UPF2 regulator of nonsense mediated mRNA decay (UPF2), Sus scrofa [I3LUQ1]

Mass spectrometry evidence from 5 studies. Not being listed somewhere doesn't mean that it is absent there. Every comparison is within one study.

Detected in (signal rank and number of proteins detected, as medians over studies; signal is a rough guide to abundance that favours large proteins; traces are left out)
stomach fundus [#1500 of 2400 (1 study)]
pancreatic ductal organoids [#3700 of 8300 (1 study)]
pancreas [#3400 of 6500 (2 studies, 3400 to 3500)]
lung [#3800 of 6100 (1 study)]